## Small molecules in whole saliva of healthy human adults (HILIC LC-MS, positive mode)

Whole saliva was collected from healthy adults, who served as uninfected controls in a study of oral mucosal metabolism in people living with HIV. Saliva was frozen, extracted with methanol and profiled by untargeted hydrophilic-interaction LC-MS on an Orbitrap in positive ion mode. Identifications were made by matching mass and fragmentation spectra to libraries, which is putative rather than confirmed with standards.

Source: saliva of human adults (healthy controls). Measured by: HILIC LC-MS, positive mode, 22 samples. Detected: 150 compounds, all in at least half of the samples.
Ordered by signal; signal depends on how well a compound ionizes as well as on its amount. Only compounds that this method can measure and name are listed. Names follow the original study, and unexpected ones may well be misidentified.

Valine; Cytidine; Proline; Ornithine; Leucine; 2-Piperidinone; Orotic acid; Creatine; N-Undecanoylglycine; Caffeine; Uric acid; Arginine; 4-Trimethylammoniobutanoic acid; Tyrosine; Lysine; Biotin.
N-Acetylneuraminic acid; N-Acetylglucosamine; Uridine; D-Glutamine; Pipecolic acid; Theophylline; Dihydroxyacetone phosphate; Benzoic acid; Glutamic acid; Pyroglutamic acid; Creatinine; Taurine; Tryptophan; N-Oleoyl GABA; Serine; Urocanic acid.
Sulfate; Nicotinic acid; Piperidine; Mannitol; Glycylproline; N-Stearoyl GABA; Citrulline; Threonyl-phenylalanine; Histidine; Aminoadipic acid; Nicotine; Diphenylamine; Acetophenone; Proline betaine; Glycerophosphocholine; Cadaverine.
N-Acetylputrescine; Alanine; Methylimidazoleacetic acid; Alanylproline; Hypoxanthine; Spermidine; Cotinine; Histamine; 2-Oxobutanoic acid; Glycolic acid; Acrylic acid; Homoserine; 1-Methylhistamine; Adipic acid; Indoleacetic acid; Jasmone.
3'-AMP; Lipoamide; Dihydrothymine; Spermine; Levulinic acid; Phosphate; EPA; 3-Dehydrocarnitine; Dimethylglycine; Glycylleucine; Indole; Methionine sulfoxide; Succinic acid; Aspartic acid; Fucose; Inosine.
LPC 14:0; Phenylalanylphenylalanine; Guanosine; Thymine; Saccharin; Adenosine; Glycyl-Phenylalanine; Benzaldehyde; Adenine; 4-Hydroxybenzoic acid; N8-Acetylspermidine; Heptadecanoic acid; Uracil; Linoelaidic acid; Coumarin; Dihydrouracil.
Dimorphecolic acid; Benzamide; Tyramine; CAR 4:0; Theanine; CAR 5:0; Hexylbenzene; Ethyl acetate; Maltose; Glyceric acid; Guanine; 6-Hydroxyhexanoic acid; Pantothenic acid; Acetylglycine; Arabinonic acid; Glycerol.
CAR 6:0;OH; Phenylalanine; Galactaric acid; 3-Phenyllactic acid; 5-Aminolevulinic acid; Cytosine; Styrene; Arabitol; alpha-Linolenic acid; Azelaic acid; Ricinoleic acid; LPE 18:1; 4-Methoxycinnamic acid; 2-Methylpyridine; p-Cresol; Hippuric acid.
N-Acetylleucine; Homocysteine; N-Acetylaspartic acid; 9-Methyluric acid; Citric acid; Chlorogenic acid; 12-HETE; LPC 18:0; Arachidonic acid; LPE 18:2; N-Acetylmethionine; Panthenol; Xanthine; Deoxyinosine; 2-Pentylthiophene; cis-Aconitic acid.
2-Oxoglutaric acid; Hydroxyphenyllactic acid; Thymidine; Phosphoenolpyruvic acid; Aspartame; LPA 16:0.

Free amino acids such as valine, proline, ornithine and leucine are among the most abundant, in keeping with the breakdown of salivary proteins and arginine by oral bacteria. Many compounds come from outside the body, including caffeine, theophylline, nicotine and cotinine and the sweetener saccharin, so the profile reflects diet, tobacco use and oral-care products as well as host metabolism.